**IFT140 Y311C versus wild-type IFT140 interactome in human HEK293 cells**

IFT140 is a component of intraflagellar transport complex A (IFT-A), which is required for retrograde ciliary transport and for bringing some membrane proteins into cilia. Tagged IFT140 with the ciliopathy-associated substitution Y311C, in the N-terminal WD40 domain, was compared with tagged wild-type IFT140. Both were purified on Strep-Tactin beads from separate stably expressing HEK293 lines.

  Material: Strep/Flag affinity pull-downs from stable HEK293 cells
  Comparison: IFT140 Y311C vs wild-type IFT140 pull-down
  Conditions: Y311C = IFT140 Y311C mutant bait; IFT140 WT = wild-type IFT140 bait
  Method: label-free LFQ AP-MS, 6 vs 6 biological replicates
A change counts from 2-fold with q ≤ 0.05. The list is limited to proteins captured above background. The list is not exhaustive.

Of 2801 proteins compared, 1 was higher and none lower in “Y311C” than in “IFT140 WT”.

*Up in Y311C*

| symbol | accession | protein name | factor | q |
| --- | --- | --- | --- | --- |
| IFT140 | Q96RY7 | Intraflagellar transport protein 140 homolog | 4.5x | 6e-07 |

The clear difference is more of the IFT140 bait itself, which probably reflects different expression between the separately made stable cell lines. The IFT-A partners do not change significantly even though more bait is present, so their binding relative to the bait may be somewhat lower.